## Proteins released by RNase H digestion of U1 snRNA in UV-crosslinked human A549 cells (SHIFTR)

Human A549 lung carcinoma cells were UV-crosslinked to fix proteins to the RNAs they touch. Crosslinked RNA–protein complexes were collected from the interphase of an organic phase separation. Antisense DNA probes and RNase H were then used to cut the U1 small nuclear RNA, which shifts the proteins bound to it into the organic phase for mass spectrometry, and this was compared with a control reaction that did not target U1. U1 snRNA forms the U1 snRNP, which recognises 5′ splice sites at the start of pre-mRNA splicing.

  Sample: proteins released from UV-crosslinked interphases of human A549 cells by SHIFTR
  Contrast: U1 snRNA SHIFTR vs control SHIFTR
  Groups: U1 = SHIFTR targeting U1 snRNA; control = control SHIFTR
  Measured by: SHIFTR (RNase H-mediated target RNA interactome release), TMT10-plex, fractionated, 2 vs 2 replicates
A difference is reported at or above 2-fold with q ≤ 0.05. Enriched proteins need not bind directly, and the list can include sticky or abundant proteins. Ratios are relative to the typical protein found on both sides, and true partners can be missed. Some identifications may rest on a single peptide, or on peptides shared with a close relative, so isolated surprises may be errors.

Of 5278 proteins compared, 2 were enriched.

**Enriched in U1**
gene name	name	fold	consistent replicates
SNRNP70	U1 small nuclear ribonucleoprotein 70 kDa	8.2-fold	2/2
SNRPGP15	Putative small nuclear ribonucleoprotein G-like protein 15	3.3-fold	2/2

U1-70K (SNRNP70), one of the proteins unique to the U1 snRNP, binds stem-loop 1 of U1 snRNA and is the most strongly enriched protein. The second entry is a product of an Sm protein G pseudogene. Its peptides are most likely shared with the core Sm protein SNRPG, which sits on the Sm site of U1 and the other Sm-class spliceosomal snRNAs (U2, U4 and U5).